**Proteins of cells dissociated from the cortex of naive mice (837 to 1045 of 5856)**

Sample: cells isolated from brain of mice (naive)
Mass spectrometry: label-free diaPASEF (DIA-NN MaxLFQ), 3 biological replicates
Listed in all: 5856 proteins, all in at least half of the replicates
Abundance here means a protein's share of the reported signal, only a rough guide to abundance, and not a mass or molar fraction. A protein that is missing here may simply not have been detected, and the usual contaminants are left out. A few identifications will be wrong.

Rank,Symbol,Amount (%),Seen in
837,Nceh1,0.019,3/3
838,Epn1,0.019,3/3
839,Abi2,0.019,3/3
840,Ddost,0.019,3/3
841,Macf1,0.019,3/3
842,Rplp0,0.019,3/3
843,Ass1,0.019,3/3
844,Ttr,0.019,3/3
845,Scn2a,0.019,3/3
846,Txnl1,0.019,3/3
847,Tmod3,0.019,3/3
848,Marcks,0.019,3/3
849,Abi1,0.019,3/3
850,Ndufa3,0.019,3/3
851,Pde2a,0.019,3/3
852,Tpm3-rs7,0.019,3/3
853,Tmem65,0.019,3/3
854,Ogdhl,0.019,3/3
855,Tpp2,0.019,3/3
856,Eid2,0.019,3/3
857,Ppp3cb,0.019,3/3
858,Tlr6,0.018,3/3
859,Rpl15,0.018,3/3
860,Hdac11,0.018,3/3
861,Pdcd6ip,0.018,3/3
862,Herc1,0.018,3/3
863,Psmb2,0.018,3/3
864,Csrp1,0.018,3/3
865,Pzp,0.018,3/3
866,H2az1/H2az2,0.018,3/3
867,Rplp2,0.018,3/3
868,Cndp2,0.018,3/3
869,Rpl17,0.018,3/3
870,Lsr,0.018,3/3
871,Asrgl1,0.018,3/3
872,Mapk3,0.018,3/3
873,Txn2,0.018,3/3
874,Get3,0.018,3/3
875,Slk,0.018,3/3
876,Szt2,0.018,3/3
877,Plppr4,0.018,3/3
878,Gng7,0.018,3/3
879,Celsr2,0.018,3/3
880,Arpc5,0.018,3/3
881,Mtch2,0.018,3/3
882,Cdh2,0.018,3/3
883,Prkacb,0.018,3/3
884,Dctn1,0.018,3/3
885,Iqsec1,0.018,3/3
886,Kif5c,0.018,3/3
887,Pabpc1,0.018,3/3
888,Qdpr,0.018,3/3
889,Pgd,0.018,3/3
890,Kif3b,0.018,3/3
891,Vps29,0.018,3/3
892,Itpa,0.018,3/3
893,Cep350,0.018,3/3
894,Nrxn3,0.018,3/3
895,Vps26b,0.018,3/3
896,Ppfia3,0.018,3/3
897,Ykt6,0.018,3/3
898,Prkcsh,0.018,3/3
899,Cops2,0.018,3/3
900,Akr1e2,0.018,3/3
901,Psd3,0.017,3/3
902,Hbb-b1,0.017,3/3
903,Grb2,0.017,3/3
904,Chchd3,0.017,3/3
905,Hprt1,0.017,3/3
906,Vat1l,0.017,3/3
907,Rpl8,0.017,3/3
908,Vinac1,0.017,3/3
909,Gphn,0.017,3/3
910,Ranbp1,0.017,3/3
911,Add3,0.017,3/3
912,Brk1,0.017,3/3
913,Akr1b1,0.017,3/3
914,Mpc2,0.017,3/3
915,Hpcal1,0.017,3/3
916,Exoc4,0.017,3/3
917,St13,0.017,3/3
918,Ndufb9,0.017,3/3
919,Ndufb7,0.017,3/3
920,Atp6v1g1,0.017,3/3
921,Scrn1,0.017,3/3
922,Tmem30a,0.017,3/3
923,Rpl35a,0.017,3/3
924,Gab3,0.017,3/3
925,Dlg3,0.017,3/3
926,Pdcd6,0.017,3/3
927,Aldh7a1,0.017,3/3
928,Letm1,0.017,3/3
929,Cox6a1,0.017,3/3
930,Myrip,0.017,3/3
931,Decr1,0.017,3/3
932,Prps1,0.017,3/3
933,Crocc,0.017,3/3
934,Nbeal2,0.017,2/3
935,Neb,0.017,3/3
936,Acrbp,0.017,3/3
937,Scn1b,0.017,3/3
938,Slc4a10,0.017,3/3
939,Atox1,0.017,3/3
940,Dars1,0.017,3/3
941,Rps3,0.016,3/3
942,Lonp1,0.016,3/3
943,Psmd8,0.016,3/3
944,Aak1,0.016,3/3
945,Elob,0.016,3/3
946,Nap1l1,0.016,3/3
947,Ppp1r9a,0.016,3/3
948,Armc1,0.016,3/3
949,Naxe,0.016,3/3
950,C4b,0.016,3/3
951,Hspa4l,0.016,3/3
952,Chchd6,0.016,3/3
953,Psmd6,0.016,3/3
954,Pak1,0.016,3/3
955,Cbfb,0.016,3/3
956,Pex5l,0.016,3/3
957,Mt-Cyb,0.016,3/3
958,Gfap,0.016,3/3
959,Dlg1,0.016,3/3
960,Ckmt2,0.016,3/3
961,Pip4k2c,0.016,3/3
962,Twf1,0.016,3/3
963,Anxa11,0.016,3/3
964,Eef1b,0.016,3/3
965,Pdia6,0.016,3/3
966,Pard3,0.016,2/3
967,Ssr1,0.016,3/3
968,Kctd16,0.016,3/3
969,Slc17a6,0.016,3/3
970,Psmc2,0.016,3/3
971,Psma8/Psma7,0.016,3/3
972,Tmx4,0.016,3/3
973,Coro1c,0.016,3/3
974,Shisa4,0.016,3/3
975,Kif13b,0.016,3/3
976,Epb41l2,0.016,3/3
977,Mgll,0.016,3/3
978,Map3k3,0.016,3/3
979,Wdr7,0.016,3/3
980,Rhot1,0.016,3/3
981,L1cam,0.016,3/3
982,Glod4,0.016,3/3
983,Actr3b,0.016,3/3
984,Rab5c,0.016,3/3
985,Dbnl,0.016,3/3
986,Ube2m,0.016,3/3
987,Atic,0.016,3/3
988,Pclo,0.016,3/3
989,Pml,0.016,3/3
990,Actn2,0.016,3/3
991,Trim2,0.015,3/3
992,Ppp1r3f,0.015,3/3
993,Myh7,0.015,2/3
994,Cd9,0.015,3/3
995,Shank2,0.015,3/3
996,Cntnap1,0.015,3/3
997,Hsd17b10,0.015,3/3
998,Rhoa,0.015,3/3
999,Rpl3,0.015,3/3
1000,Rpl18,0.015,3/3
1001,Ctnna2,0.015,3/3
1002,Lap3,0.015,3/3
1003,Wdr37,0.015,3/3
1004,Psmc4,0.015,3/3
1005,Cpne6,0.015,3/3
1006,Prkca,0.015,3/3
1007,Ppp1r9b,0.015,3/3
1008,Hpca,0.015,3/3
1009,Tubb2b,0.015,3/3
1010,Lypla2,0.015,3/3
1011,Psme3,0.015,3/3
1012,Tfg,0.015,3/3
1013,Reep5,0.015,3/3
1014,Rpl4,0.015,3/3
1015,Lyrm4,0.015,3/3
1016,Ndrg4,0.015,3/3
1017,Olfm1,0.015,3/3
1018,Adss2,0.015,3/3
1019,Timm10,0.015,3/3
1020,Psma3,0.015,3/3
1021,Cd81,0.015,3/3
1022,Rab5b,0.015,3/3
1023,Cab39,0.015,3/3
1024,Slc8a1,0.015,3/3
1025,Pkn2,0.015,3/3
1026,Hif1an,0.015,3/3
1027,Sh3gl1,0.015,3/3
1028,Efr3b,0.015,3/3
1029,Scp2,0.015,3/3
1030,Ttc7b,0.015,3/3
1031,Nars1,0.015,3/3
1032,Nfu1,0.015,3/3
1033,Hook1,0.015,3/3
1034,Gabbr1,0.015,3/3
1035,Etfdh,0.015,3/3
1036,Tprg1l,0.015,3/3
1037,Pfdn6,0.015,3/3
1038,Hspa12b,0.015,3/3
1039,Rpl38,0.015,3/3
1040,Grin2b,0.015,3/3
1041,Zc2hc1a,0.015,3/3
1042,Blmh,0.015,3/3
1043,Rida,0.015,3/3
1044,Eci1,0.015,3/3
1045,Ttn,0.015,3/3